# TCTP, Translationally-controlled tumor protein homolog in Mytilus galloprovincialis

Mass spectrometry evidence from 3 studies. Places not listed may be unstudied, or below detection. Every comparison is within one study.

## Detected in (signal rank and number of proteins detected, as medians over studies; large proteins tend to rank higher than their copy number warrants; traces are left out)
- oocytes — rank 380 of 2700 (1 study)
- hemocytes — rank 300 of 1100 (1 study)
- gill — rank 670 of 3600 (1 study)